## 19(20)-EpDPE

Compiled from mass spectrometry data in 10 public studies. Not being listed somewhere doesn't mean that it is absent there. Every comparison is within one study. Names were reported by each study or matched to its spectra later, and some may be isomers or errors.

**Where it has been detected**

- blood serum (Mus musculus): 3 studies
- corpus luteum (Bos taurus): 1 study
- umbilical cord blood plasma (Homo sapiens): 1 study
- blood plasma (Homo sapiens): 1 study
- bronchoalveolar lavage fluid (Macaca mulatta): 1 study
- blood plasma (Macaca mulatta): 1 study
- left lung (Macaca mulatta): 1 study
- right lung (Macaca mulatta): 1 study
- trachea (Macaca mulatta): 1 study
- adipose tissue (Mus musculus): 1 study
- blood plasma (Mus musculus): 1 study
- blood plasma (Ovis aries): 1 study
- adipose tissue (Ovis aries): 1 study
- colon (Rattus norvegicus): 1 study